Title: GntR family transcriptional regulator (H16_B0054) in Cupriavidus necator

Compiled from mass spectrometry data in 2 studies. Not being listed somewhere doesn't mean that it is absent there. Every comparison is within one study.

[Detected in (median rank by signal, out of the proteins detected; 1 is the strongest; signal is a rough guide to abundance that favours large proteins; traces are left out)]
- cultured cells | no. 770 of 3100 (2 studies, 590 to 950)

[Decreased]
- dilution rate 0.25 per h vs 0.05 per h, both fructose-limited [Cupriavidus necator H16 cells from substrate-limited chemostats]: 2.4x (n=4)
- dilution rate 0.25 per h vs 0.05 per h, both formate-limited [Cupriavidus necator H16 cells from substrate-limited chemostats]: 2.7x (n=4)